Title: Proteins co-purifying with R103H versus wild-type FLAG-POLR3B in human HEK293 cells, 8 h after transfection

RNA polymerase III is a 17-subunit enzyme whose assembly is helped by chaperones such as the PAQosome. Its second-largest subunit, POLR3B, carries the R103H substitution in some patients with POLR3-related leukodystrophy. FLAG-tagged wild-type or R103H POLR3B was expressed transiently in HEK293 cells and recovered by anti-FLAG affinity purification 8 h after transfection, capturing an early stage of polymerase assembly.

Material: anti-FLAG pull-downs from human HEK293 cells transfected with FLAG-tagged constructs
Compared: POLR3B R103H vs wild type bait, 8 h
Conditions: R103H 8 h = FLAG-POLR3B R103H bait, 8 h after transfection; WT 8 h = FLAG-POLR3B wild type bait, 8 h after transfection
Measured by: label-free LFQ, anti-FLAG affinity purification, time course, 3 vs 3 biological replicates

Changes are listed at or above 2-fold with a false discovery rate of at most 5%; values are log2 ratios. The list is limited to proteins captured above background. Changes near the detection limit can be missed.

Of 664 proteins tested, none was higher and 2 lower in “R103H 8 h” than in “WT 8 h”.

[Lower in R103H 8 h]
symbol	protein	log2 fold change
POLR2L	DNA-directed RNA polymerases I, II, and III subunit RPABC5	-2.2
POLR1D	DNA-directed RNA polymerases I and III subunit RPAC2	-1.6

Both proteins recovered less with the R103H bait are small subunits that RNA polymerase III shares with other nuclear polymerases. POLR2L (RPABC5) is common to polymerases I, II and III, and POLR1D (RPAC2) to polymerases I and III. Both sit in the subassembly that docks onto POLR3B, so lower recovery of these partners points to incomplete assembly around the mutant subunit.